Polar metabolites in serum of first-lactation Simmental dairy cows on day 7, control feed

These cows were in their first lactation. Their serum was collected before morning feeding in the first week of the moderate-grain phase of a feeding trial that later moved to a high-grain ration. Their feed contained no additive. Amino acids, biogenic amines and related small polar molecules were quantified with a targeted LC-MS/MS kit.

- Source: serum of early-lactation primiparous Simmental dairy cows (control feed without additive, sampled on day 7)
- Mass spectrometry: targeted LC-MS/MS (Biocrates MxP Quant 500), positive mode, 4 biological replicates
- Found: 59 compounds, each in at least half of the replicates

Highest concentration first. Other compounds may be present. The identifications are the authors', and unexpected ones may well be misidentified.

| rank | molecule | found in |
| --- | --- | --- |
| 1 | Glutamine | 4/4 |
| 2 | Glycine | 4/4 |
| 3 | Alanine | 4/4 |
| 4 | Valine | 4/4 |
| 5 | Serine | 4/4 |
| 6 | Creatinine | 4/4 |
| 7 | Leucine | 4/4 |
| 8 | Threonine | 4/4 |
| 9 | Isoleucine | 4/4 |
| 10 | Proline | 4/4 |
| 11 | Lysine | 4/4 |
| 12 | Citrulline | 4/4 |
| 13 | Arginine | 4/4 |
| 14 | Histidine | 4/4 |
| 15 | Phenylalanine | 4/4 |
| 16 | Asparagine | 4/4 |
| 17 | Taurine | 4/4 |
| 18 | Glutamic acid | 4/4 |
| 19 | Tryptophan | 4/4 |
| 20 | Ornithine | 4/4 |
| 21 | Cysteine | 4/4 |
| 22 | Tyrosine | 4/4 |
| 23 | Methionine | 4/4 |
| 24 | Phenylacetylglutamine | 4/4 |
| 25 | 4-Hydroxyproline | 4/4 |
| 26 | beta-Alanine | 4/4 |
| 27 | trans-4-Hydroxyproline | 4/4 |
| 28 | Carnosine | 4/4 |
| 29 | Aspartic acid | 4/4 |
| 30 | Homocysteine | 4/4 |
| 31 | Betaine | 4/4 |
| 32 | Cystine | 4/4 |
| 33 | TMAO | 4/4 |
| 34 | Kynurenine | 4/4 |
| 35 | Serotonin | 4/4 |
| 36 | 3-Methylhistidine | 4/4 |
| 37 | 1-Methylhistidine | 4/4 |
| 38 | 2-Aminobutyric acid | 4/4 |
| 39 | Choline | 4/4 |
| 40 | Sarcosine | 4/4 |
| 41 | 2-Aminoadipic acid | 4/4 |
| 42 | Homoarginine | 4/4 |
| 43 | Methionine sulfoxide | 4/4 |
| 44 | 5-Aminovaleric acid | 4/4 |
| 45 | Prolinebetaine | 4/4 |
| 46 | ADMA | 4/4 |
| 47 | SDMA | 4/4 |
| 48 | Anserine | 4/4 |
| 49 | Histamine | 4/4 |
| 50 | DOPA | 4/4 |
| 51 | Spermidine | 4/4 |
| 52 | Indole-3-propionic acid | 4/4 |
| 53 | Spermine | 4/4 |
| 54 | GABA | 4/4 |
| 55 | Indole-3-acetic acid | 4/4 |
| 56 | Putrescine | 4/4 |
| 57 | Cortisone | 4/4 |
| 58 | Cortisol | 2/4 |
| 59 | Tryptophan betaine | 3/4 |

Glutamine, glycine and alanine are the most abundant compounds, followed by valine. Cortisol and cortisone are present at trace levels.